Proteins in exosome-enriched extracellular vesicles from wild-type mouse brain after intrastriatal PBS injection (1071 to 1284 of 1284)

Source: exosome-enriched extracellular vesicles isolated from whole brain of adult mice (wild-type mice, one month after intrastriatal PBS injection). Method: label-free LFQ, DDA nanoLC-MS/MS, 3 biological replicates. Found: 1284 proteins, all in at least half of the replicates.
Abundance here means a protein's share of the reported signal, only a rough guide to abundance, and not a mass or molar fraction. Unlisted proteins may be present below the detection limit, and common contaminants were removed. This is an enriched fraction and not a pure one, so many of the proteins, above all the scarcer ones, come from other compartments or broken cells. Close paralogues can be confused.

Asparagine--tRNA ligase, cytoplasmic (Nars1) [Q8BP47]: 74 ppm, usual location: cytoplasm; Complement component 1 Q subcomponent-binding protein, mitochondrial (C1qbp) [O35658]: 74 ppm, usual location: mitochondrion and nucleus; 5'-nucleotidase (Nt5e) [Q61503]: 74 ppm, usual location: cell membrane; Testican-2 (Spock2) [Q9ER58]: 73 ppm, usual location: secreted and extracellular space; Ubiquitin-conjugating enzyme E2 L3 (Ube2l3) [P68037]: 73 ppm, usual location: nucleus and cytoplasm; Phosphatidylserine synthase 1 (Ptdss1) [Q99LH2]: 73 ppm, usual location: endoplasmic reticulum; Glucosamine-6-phosphate deaminase 1 (Gnpda1) [O88958]: 73 ppm, usual location: cytoplasm; Neuroendocrine convertase 2 (Pcsk2) [P21661]: 73 ppm, usual location: cytoplasmic vesicle and secretory vesicle; Transient receptor potential cation channel subfamily V member 2 (Trpv2) [Q9WTR1]: 72 ppm, usual location: cell membrane and cytoplasm; DnaJ homolog subfamily C member 16 (Dnajc16) [Q80TN4]: 72 ppm, usual location: endoplasmic reticulum; Tyrosine-protein kinase Fyn (Fyn/Yes1) [P39688]: 72 ppm, usual location: cytoplasm and nucleus; Integrin alpha-M (Itgam) [P05555]: 72 ppm, usual location: cell membrane and membrane raft; Enoyl-CoA hydratase, mitochondrial (Echs1) [Q8BH95]: 72 ppm, usual location: mitochondrion; Very-long-chain (3R)-3-hydroxyacyl-CoA dehydratase 2 (Hacd2) [Q9D3B1]: 71 ppm, usual location: endoplasmic reticulum; Tryptophan--tRNA ligase, cytoplasmic (Wars1) [P32921]: 71 ppm, usual location: cytoplasm; 3'(2'),5'-bisphosphate nucleotidase 1 (Bpnt1) [Q9Z0S1]: 71 ppm; Tissue factor (F3) [P20352]: 71 ppm, usual location: membrane; Disks large homolog 2 (Dlg2) [Q91XM9]: 70 ppm, usual location: cell membrane and postsynaptic density.
DnaJ homolog subfamily A member 2 (Dnaja2) [Q9QYJ0]: 70 ppm, usual location: membrane; NADH dehydrogenase [ubiquinone] 1 alpha subcomplex subunit 5 (Ndufa5) [Q9CPP6]: 70 ppm, usual location: mitochondrion; Glypican-1 (Gpc1) [Q9QZF2]: 70 ppm, usual location: cell membrane and endosome; Dual specificity protein phosphatase 3 (Dusp3) [Q9D7X3]: 70 ppm, usual location: nucleus and cytoplasm; Tropomyosin alpha-3 chain (Tpm3) [P21107]: 69 ppm, usual location: cytoplasm and cytoskeleton; Protein S100-A16 (S100a16) [Q9D708]: 69 ppm, usual location: nucleus and nucleolus; Heat shock 70 kDa protein 13 (Hspa13) [Q8BM72]: 69 ppm, usual location: microsome and endoplasmic reticulum; Mitochondrial fission factor (Mff) [Q6PCP5]: 69 ppm, usual location: mitochondrion and peroxisome; Elongin-C (Eloc) [P83940]: 68 ppm, usual location: nucleus; 2-oxoglutarate dehydrogenase complex component E1 (Ogdh) [Q60597]: 68 ppm, usual location: mitochondrion and nucleus; Actin-related protein 2/3 complex subunit 3 (Arpc3) [Q9JM76]: 68 ppm, usual location: cytoplasm and cytoskeleton; Thioredoxin domain-containing protein 12 (Txndc12) [Q9CQU0]: 68 ppm, usual location: endoplasmic reticulum; Glycerol kinase (Gk) [Q64516]: 67 ppm, usual location: mitochondrion and nucleus; Adenylate cyclase type 5 (Adcy5) [P84309]: 67 ppm, usual location: cell membrane and cell projection; Neuroserpin (Serpini1) [O35684]: 67 ppm, usual location: secreted and cytoplasmic vesicle; Activator of 90 kDa heat shock protein ATPase homolog 1 (Ahsa1) [Q8BK64]: 67 ppm, usual location: cytoplasm and cytosol; Electron transfer flavoprotein subunit alpha, mitochondrial (Etfa) [Q99LC5]: 67 ppm, usual location: mitochondrion; Isocitrate dehydrogenase [NADP] cytoplasmic (Idh1) [O88844]: 67 ppm, usual location: cytoplasm and cytosol.
Aldehyde dehydrogenase, mitochondrial (Aldh2) [P47738]: 67 ppm, usual location: mitochondrion; Membrane protein MLC1 (Mlc1) [Q8VHK5]: 67 ppm, usual location: membrane and cell membrane; Gamma-aminobutyric acid receptor subunit alpha-4 (Gabra4) [Q9D6F4]: 67 ppm, usual location: cell membrane and postsynaptic cell membrane; Nuclear migration protein nudC (Nudc) [O35685]: 66 ppm, usual location: cytoplasm and cytoskeleton; Nuclear transport factor 2 (Nutf2) [P61971]: 66 ppm, usual location: cytoplasm and cytosol; Receptor-type tyrosine-protein phosphatase eta (Ptprj) [Q64455]: 66 ppm, usual location: cell membrane and cell projection; Vacuolar protein sorting-associated protein 29 (Vps29) [Q9QZ88]: 66 ppm, usual location: cytoplasm and membrane; CD151 antigen (Cd151) [O35566]: 66 ppm, usual location: cell membrane; Stress-70 protein, mitochondrial (Hspa9) [P38647]: 65 ppm, usual location: mitochondrion and nucleus; 26S proteasome non-ATPase regulatory subunit 12 (Psmd12) [Q9D8W5]: 65 ppm; Lysosomal acid phosphatase (Acp2) [P24638]: 65 ppm, usual location: lysosome; D-3-phosphoglycerate dehydrogenase (Phgdh) [Q61753]: 65 ppm; Serine/threonine-protein phosphatase 5 (Ppp5c) [Q60676]: 65 ppm, usual location: nucleus and cytoplasm; Myosin-10 (Myh10) [Q61879]: 64 ppm, usual location: cell projection and lamellipodium; Cullin-3 (Cul3) [Q9JLV5]: 64 ppm, usual location: nucleus and Golgi; Heterogeneous nuclear ribonucleoproteins A2/B1 (Hnrnpa2b1) [O88569]: 64 ppm, usual location: nucleus and nucleoplasm; Clathrin light chain A (Clta) [O08585]: 64 ppm, usual location: cytoplasmic vesicle membrane and membrane; Inositol polyphosphate 1-phosphatase (Inpp1) [P49442]: 64 ppm.
Serine/threonine-protein phosphatase 2A activator (Ptpa) [P58389]: 64 ppm, usual location: cytoplasm and nucleus; Aldehyde dehydrogenase 1A1 (Aldh1a1/Aldh1a7) [P24549]: 63 ppm, usual location: cytoplasm and cytosol; Actin-related protein 2/3 complex subunit 5 (Arpc5) [Q9CPW4]: 63 ppm, usual location: cytoplasm and cytoskeleton; 5'(3')-deoxyribonucleotidase, cytosolic type (Nt5c) [Q9JM14]: 63 ppm, usual location: cytoplasm; Ras-related protein R-Ras2 (Rras2/Rras) [P62071]: 63 ppm, usual location: cell membrane and Golgi; Osmosensitive cation channel TMEM63C (Tmem63c) [Q8CBX0]: 63 ppm, usual location: endoplasmic reticulum and cell membrane; Peripheral plasma membrane protein CASK (Cask) [O70589]: 63 ppm, usual location: nucleus and cytoplasm; Glycolipid transfer protein (Gltp) [Q9JL62]: 62 ppm, usual location: cytoplasm; Receptor-type tyrosine-protein phosphatase-like N (Ptprn) [Q60673]: 62 ppm, usual location: membrane and cytoplasmic vesicle; Toll-interacting protein (Tollip) [Q9QZ06]: 62 ppm, usual location: cytoplasm and endosome; Polypeptide N-acetylgalactosaminyltransferase 2 (Galnt2) [Q6PB93]: 62 ppm, usual location: Golgi and secreted; V-type proton ATPase 116 kDa subunit a 2 (Atp6v0a2) [P15920]: 62 ppm, usual location: cell membrane and endosome membrane; Leucine-rich repeat LGI family member 2 (Lgi2) [Q8K4Z0]: 62 ppm, usual location: secreted; Glyoxylate reductase/hydroxypyruvate reductase (Grhpr) [Q91Z53]: 61 ppm; Dual specificity mitogen-activated protein kinase kinase 4 (Map2k4) [P47809]: 61 ppm, usual location: cytoplasm and nucleus; Hydroxyacyl-coenzyme A dehydrogenase, mitochondrial (Hadh) [Q61425]: 61 ppm, usual location: mitochondrion and nucleus; Acetyl-CoA acetyltransferase, cytosolic (Acat2) [Q8CAY6]: 61 ppm, usual location: cytoplasm and cytosol; Copper transport protein ATOX1 (Atox1) [O08997]: 60 ppm.
Importin subunit beta-1 (Kpnb1) [P70168]: 60 ppm, usual location: cytoplasm and nucleus; NSFL1 cofactor p47 (Nsfl1c) [Q9CZ44]: 60 ppm, usual location: nucleus and Golgi; Electron transfer flavoprotein-ubiquinone oxidoreductase, mitochondrial (Etfdh) [Q921G7]: 60 ppm, usual location: mitochondrion; Heterogeneous nuclear ribonucleoprotein A1 (Hnrnpa1) [P49312]: 60 ppm, usual location: nucleus and cytoplasm; 2-hydroxyacylsphingosine 1-beta-galactosyltransferase (Ugt8) [Q64676]: 59 ppm, usual location: membrane and endoplasmic reticulum; Dual specificity calcium/calmodulin-dependent 3',5'-cyclic nucleotide phosphodiesterase 1A (Pde1a) [Q61481]: 59 ppm, usual location: cell projection and cilium; Elongation factor Tu, mitochondrial (Tufm) [Q8BFR5]: 59 ppm, usual location: mitochondrion; Haloacid dehalogenase-like hydrolase domain-containing protein 2 (Hdhd2) [Q3UGR5]: 59 ppm; Choline/ethanolaminephosphotransferase 1 (Cept1) [Q8BGS7]: 59 ppm, usual location: endoplasmic reticulum and nucleus; Dihydrolipoyllysine-residue succinyltransferase component of 2-oxoglutarate dehydrogenase complex, mitochondrial (Dlst) [Q9D2G2]: 59 ppm, usual location: mitochondrion and nucleus; DmX-like protein 2 (Dmxl2) [Q8BPN8]: 58 ppm, usual location: cytoplasmic vesicle and secretory vesicle; Tyrosine-protein phosphatase non-receptor type 9 (Ptpn9) [O35239]: 58 ppm, usual location: cytoplasm; Metabotropic glutamate receptor 1 (Grm1) [P97772]: 58 ppm, usual location: cell membrane and postsynaptic cell membrane; OCIA domain-containing protein 2 (Ociad2) [Q9D8W7]: 57 ppm, usual location: endosome and mitochondrion; Alpha-1-antitrypsin 1-5 (Serpina1e) [Q00898]: 57 ppm, usual location: secreted; Catenin beta-1 (Ctnnb1) [Q02248]: 57 ppm, usual location: cytoplasm and nucleus; Phosphatidylinositol 4-kinase alpha (Pi4ka) [E9Q3L2]: 57 ppm, usual location: cytoplasm and cell membrane; Ras-related protein Rab-8B (Rab8b) [P61028]: 57 ppm, usual location: cell membrane and cytoplasmic vesicle.
Protein C-mannosyl-transferase DPY19L1 (Dpy19l1) [A6X919]: 56 ppm, usual location: endoplasmic reticulum; Dyslexia-associated protein KIAA0319-like protein (Kiaa0319l) [Q8K135]: 56 ppm, usual location: cytoplasmic granule membrane and Golgi; Protein phosphatase methylesterase 1 (Ppme1) [Q8BVQ5]: 56 ppm; Stromal cell-derived factor 2 (Sdf2) [Q9DCT5]: 54 ppm, usual location: secreted; Receptor-type tyrosine-protein phosphatase alpha (Ptpra) [P18052]: 54 ppm, usual location: cell membrane and cell junction; Glutamate receptor ionotropic, kainate 2 (Grik2) [P39087]: 54 ppm, usual location: cell membrane and postsynaptic cell membrane; Neogenin (Neo1) [P97798]: 53 ppm, usual location: cell membrane; Protein-cysteine N-palmitoyltransferase HHAT-like protein (Hhatl) [Q9D1G3]: 53 ppm, usual location: endoplasmic reticulum; Serine-threonine kinase receptor-associated protein (Strap) [Q9Z1Z2]: 53 ppm, usual location: cytoplasm and nucleus; NADH dehydrogenase [ubiquinone] iron-sulfur protein 4, mitochondrial (Ndufs4) [Q9CXZ1]: 52 ppm, usual location: mitochondrion; S-adenosylmethionine synthase isoform type-2 (Mat2a) [Q3THS6]: 52 ppm; Epsin-1 (Epn1) [Q80VP1]: 52 ppm, usual location: cytoplasm and cell membrane; Endophilin-B2 (Sh3glb2) [Q8R3V5]: 52 ppm, usual location: cytoplasm; Pyridoxal phosphate homeostasis protein (Plpbp) [Q9Z2Y8]: 52 ppm; GDP-fucose protein O-fucosyltransferase 2 (Pofut2) [Q8VHI3]: 51 ppm, usual location: endoplasmic reticulum and Golgi; ATP synthase F(0) complex subunit k, mitochondrial (Atp5mk) [Q78IK2]: 50 ppm, usual location: mitochondrion; 1-phosphatidylinositol 4,5-bisphosphate phosphodiesterase eta-2 (Plch2) [A2AP18]: 50 ppm, usual location: cytoplasm and cell membrane; Adapter Sh3bgrl (Sh3bgrl) [Q9JJU8]: 50 ppm, usual location: cytoplasm and cytosol.
Dynactin subunit 1 (Dctn1) [O08788]: 50 ppm, usual location: cytoplasm and cytoskeleton; Adenylosuccinate synthetase isozyme 1 (Adss1) [P28650]: 49 ppm, usual location: cytoplasm and membrane; Protein tweety homolog 2 (Ttyh2) [Q3TH73]: 49 ppm, usual location: cell membrane; Sepiapterin reductase (Spr) [Q64105]: 49 ppm, usual location: cytoplasm; Actin-related protein 2/3 complex subunit 5-like protein (Arpc5l) [Q9D898]: 49 ppm, usual location: cytoplasm and cytoskeleton; Voltage-gated potassium channel KCNC1 (Kcnc1) [P15388]: 49 ppm, usual location: cell membrane and cell projection; Tripeptidyl-peptidase 2 (Tpp2) [Q64514]: 49 ppm, usual location: cytoplasm and nucleus; MICOS complex subunit Mic26 (Apoo) [Q9DCZ4]: 48 ppm, usual location: mitochondrion and endoplasmic reticulum; Golgin subfamily A member 7 (Golga7) [Q91W53]: 48 ppm, usual location: Golgi; Leukotriene A-4 hydrolase (Lta4h) [P24527]: 47 ppm, usual location: cytoplasm; Vascular cell adhesion protein 1 (Vcam1) [P29533]: 47 ppm, usual location: cell membrane and secreted; Regulator of G-protein signaling 17 (Rgs17) [Q9QZB0]: 47 ppm, usual location: membrane and synapse; Unconventional myosin-Id (Myo1d) [Q5SYD0]: 46 ppm, usual location: cytoplasm and perikaryon; Copine-9 (Cpne9) [Q1RLL3]: 46 ppm; Leucine-rich repeat-containing protein 4B (Lrrc4b) [P0C192]: 46 ppm, usual location: membrane and presynaptic cell membrane; Coronin-1B (Coro1b) [Q9WUM3]: 46 ppm, usual location: cytoplasm and cytoskeleton; Guanine nucleotide-binding protein G(I)/G(S)/G(O) subunit gamma-12 (Gng12) [Q9DAS9]: 45 ppm, usual location: cell membrane; NADH dehydrogenase [ubiquinone] flavoprotein 2, mitochondrial (Ndufv2) [Q9D6J6]: 45 ppm, usual location: mitochondrion.
Glyoxalase domain-containing protein 4 (Glod4) [Q9CPV4]: 45 ppm, usual location: mitochondrion; Aldehyde dehydrogenase family 3 member B1 (Aldh3b1) [Q80VQ0]: 45 ppm, usual location: cell membrane; COP9 signalosome complex subunit 6 (Cops6) [O88545]: 45 ppm, usual location: cytoplasm and nucleus; CDP-diacylglycerol--glycerol-3-phosphate 3-phosphatidyltransferase, mitochondrial (Pgs1) [Q8BHF7]: 45 ppm, usual location: mitochondrion; Cation-independent mannose-6-phosphate receptor (Igf2r) [Q07113]: 45 ppm, usual location: Golgi and endosome membrane; Caytaxin (Atcay/Bnip2) [Q8BHE3]: 44 ppm, usual location: cell projection and axon; Importin-7 (Ipo7) [Q9EPL8]: 44 ppm, usual location: cytoplasm and nucleus; Sorcin (Sri) [Q6P069]: 44 ppm, usual location: cytoplasm and sarcoplasmic reticulum membrane; 3-ketoacyl-CoA thiolase, mitochondrial (Acaa2) [Q8BWT1]: 44 ppm, usual location: mitochondrion; Potassium voltage-gated channel subfamily A member 4 (Kcna4) [Q61423]: 44 ppm, usual location: cell membrane and cell projection; Broad substrate specificity ATP-binding cassette transporter ABCG2 (Abcg2) [Q7TMS5]: 44 ppm, usual location: cell membrane and apical cell membrane; Attractin (Atrn) [Q9WU60]: 44 ppm, usual location: cell membrane; Mitochondrial import inner membrane translocase subunit Tim13 (Timm13) [P62075]: 44 ppm, usual location: mitochondrion; Protein canopy homolog 3 (Cnpy3) [Q9DAU1]: 44 ppm, usual location: endoplasmic reticulum; Glutaminase kidney isoform, mitochondrial (Gls) [D3Z7P3]: 44 ppm, usual location: mitochondrion and cytoplasm; Endoplasmic reticulum lectin 1 (Erlec1) [Q8VEH8]: 43 ppm, usual location: endoplasmic reticulum; Contactin-4 (Cntn4) [Q69Z26]: 43 ppm, usual location: cell membrane and secreted; Semaphorin-4D (Sema4d) [O09126]: 42 ppm, usual location: cell membrane.
26S proteasome non-ATPase regulatory subunit 3 (Psmd3) [P14685]: 42 ppm; Mannosyl-oligosaccharide glucosidase (Mogs) [Q80UM7]: 41 ppm, usual location: endoplasmic reticulum; AP-3 complex subunit beta-2 (Ap3b2) [Q9JME5]: 41 ppm, usual location: cytoplasmic vesicle and clathrin-coated vesicle membrane; Solute carrier family 15 member 2 (Slc15a2) [Q9ES07]: 41 ppm, usual location: apical cell membrane and cytoplasmic vesicle; Growth factor receptor-bound protein 2 (Grb2) [Q60631]: 41 ppm, usual location: nucleus and cytoplasm; Isovaleryl-CoA dehydrogenase, mitochondrial (Ivd) [Q9JHI5]: 40 ppm, usual location: mitochondrion; Septin-2 (Septin2) [P42208]: 40 ppm, usual location: cytoplasm and cytoskeleton; Phospholipid phosphatase-related protein type 4 (Plppr4) [Q7TME0]: 40 ppm, usual location: postsynaptic density membrane; TLC domain-containing protein 4 (Tlcd4) [Q8CGF5]: 39 ppm, usual location: membrane; Mitochondrial glutamate carrier 1 (Slc25a22/Slc25a18) [Q9D6M3]: 39 ppm, usual location: mitochondrion; Ubiquitin carboxyl-terminal hydrolase 14 (Usp14) [Q9JMA1]: 39 ppm, usual location: cytoplasm and cell membrane; Regulator of G-protein signaling 6 (Rgs6) [Q9Z2H2]: 38 ppm, usual location: cytoplasm and cytosol; Cartilage acidic protein 1 (Crtac1) [Q8R555]: 38 ppm, usual location: secreted and extracellular space; Dynein light chain roadblock-type 1 (Dynlrb1) [P62627]: 38 ppm, usual location: cytoplasm and cytoskeleton; Semaphorin-4A (Sema4a) [Q62178]: 38 ppm, usual location: cell membrane; Aspartyl aminopeptidase (Dnpep) [Q9Z2W0]: 38 ppm, usual location: cytoplasm; ATP synthase peripheral stalk subunit OSCP, mitochondrial (Atp5po) [Q9DB20]: 38 ppm, usual location: mitochondrion; Integrin alpha-6 (Itga6) [Q61739]: 37 ppm, usual location: cell membrane.
DnaJ homolog subfamily A member 1 (Dnaja1) [P63037]: 37 ppm, usual location: membrane and cytoplasm; Adenylosuccinate synthetase isozyme 2 (Adss2) [P46664]: 37 ppm, usual location: cytoplasm and mitochondrion; Teneurin-4 (Tenm4) [Q3UHK6]: 37 ppm, usual location: cell membrane and cell projection; Heat shock 70 kDa protein 1-like (Hspa1l) [P16627]: 37 ppm; Electron transfer flavoprotein subunit beta (Etfb) [Q9DCW4]: 37 ppm, usual location: mitochondrion; Septin-9 (Septin9) [Q80UG5]: 37 ppm, usual location: cytoplasm and cytoskeleton; Phosphatidylserine lipase ABHD16A (Abhd16a) [Q9Z1Q2]: 36 ppm, usual location: membrane; Mitogen-activated protein kinase 3 (Mapk3) [Q63844]: 36 ppm, usual location: cytoplasm and nucleus; Plexin-B1 (Plxnb1) [Q8CJH3]: 36 ppm, usual location: cell membrane; Ephexin-1 (Ngef) [Q8CHT1]: 36 ppm, usual location: cytoplasm and membrane; Pyruvate dehydrogenase E1 component subunit alpha, somatic form, mitochondrial (Pdha1) [P35486]: 36 ppm, usual location: mitochondrion; PITH domain-containing protein 1 (Pithd1) [Q8BWR2]: 35 ppm, usual location: cytoplasm; Transmembrane protein 121B (Tmem121b) [Q99MX7]: 35 ppm; Plastin-3 (Pls3) [Q99K51]: 35 ppm, usual location: cytoplasm; Hepatoma-derived growth factor (Hdgf) [P51859]: 35 ppm, usual location: nucleus and cytoplasm; ATP-dependent translocase ABCB1 (Abcb1a) [P21447]: 34 ppm, usual location: cell membrane and apical cell membrane; Protein kinase C-binding protein NELL2 (Nell2) [Q61220]: 34 ppm, usual location: secreted; Exportin-2 (Cse1l) [Q9ERK4]: 34 ppm, usual location: cytoplasm and nucleus.
Phosphatidylinositol-3-phosphatase SAC1 (Sacm1l) [Q9EP69]: 33 ppm, usual location: endoplasmic reticulum and Golgi; Ubiquitin carboxyl-terminal hydrolase isozyme L3 (Uchl3/Uchl4) [Q9JKB1]: 33 ppm, usual location: cytoplasm; Prolyl endopeptidase (Prep) [Q9QUR6]: 33 ppm, usual location: cytoplasm; 3-ketodihydrosphingosine reductase (Kdsr) [Q6GV12]: 33 ppm, usual location: endoplasmic reticulum; ATP-dependent RNA helicase DDX1 (Ddx1) [Q91VR5]: 33 ppm, usual location: nucleus and cytoplasm; Cyclin-Y (Ccny) [Q8BGU5]: 32 ppm, usual location: cell membrane; Prominin-1 (Prom1) [O54990]: 32 ppm, usual location: apical cell membrane and cell projection; 26S proteasome regulatory subunit 8 (Psmc5) [P62196]: 32 ppm, usual location: cytoplasm and nucleus; Ras-related protein Rab-23 (Rab23) [P35288]: 32 ppm, usual location: cell membrane and cytoplasm; Rap1 GTPase-activating protein 1 (Rap1gap) [A2ALS5]: 32 ppm, usual location: Golgi; Serine racemase (Srr) [Q9QZX7]: 32 ppm; Cholesterol transporter ABCA5 (Abca5) [Q8K448]: 31 ppm, usual location: Golgi and lysosome; Active breakpoint cluster region-related protein (Abr) [Q5SSL4]: 31 ppm, usual location: cell projection and dendritic spine; P2Y purinoceptor 12 (P2ry12) [Q9CPV9]: 31 ppm, usual location: cell membrane; Bifunctional purine biosynthesis protein ATIC (Atic) [Q9CWJ9]: 31 ppm, usual location: cytoplasm and cytosol; Myosin regulatory light chain 12B (Myl12b/Myl9) [Q3THE2]: 31 ppm; Peflin (Pef1) [Q8BFY6]: 30 ppm, usual location: cytoplasm and endoplasmic reticulum; DnaJ homolog subfamily C member 10 (Dnajc10) [Q9DC23]: 30 ppm, usual location: endoplasmic reticulum.
GPI-anchor transamidase component PIGU (Pigu) [Q8K358]: 30 ppm, usual location: endoplasmic reticulum; Hsp90 co-chaperone Cdc37 (Cdc37) [Q61081]: 30 ppm, usual location: cytoplasm; 26S proteasome non-ATPase regulatory subunit 2 (Psmd2) [Q8VDM4]: 29 ppm; Spliceosome RNA helicase Ddx39b (Ddx39b) [Q9Z1N5]: 29 ppm, usual location: nucleus and cytoplasm; Heterogeneous nuclear ribonucleoprotein D0 (Hnrnpd/Hnrnpdl) [Q60668]: 29 ppm, usual location: nucleus and cytoplasm; Programmed cell death 6-interacting protein (Pdcd6ip) [Q9WU78]: 29 ppm, usual location: cytoplasm and cytosol; Lanosterol synthase (Lss) [Q8BLN5]: 28 ppm, usual location: endoplasmic reticulum; 26S proteasome non-ATPase regulatory subunit 1 (Psmd1) [Q3TXS7]: 28 ppm; Alpha-N-acetylneuraminate alpha-2,8-sialyltransferase ST8SIA3 (St8sia3) [Q64689]: 27 ppm, usual location: Golgi; AP2-associated protein kinase 1 (Aak1) [Q3UHJ0]: 26 ppm, usual location: cell membrane and membrane; Xaa-Pro dipeptidase (Pepd) [Q11136]: 23 ppm; 26S proteasome non-ATPase regulatory subunit 6 (Psmd6) [Q99JI4]: 23 ppm; ATPase GET3 (Get3) [O54984]: 22 ppm, usual location: cytoplasm and endoplasmic reticulum; Eukaryotic peptide chain release factor GTP-binding subunit ERF3A (Gspt1/Gspt2) [Q8R050]: 22 ppm; Netrin-G1 (Ntng1) [Q8R4G0]: 20 ppm, usual location: cell membrane; NEDD8-activating enzyme E1 catalytic subunit (Uba3) [Q8C878]: 18 ppm.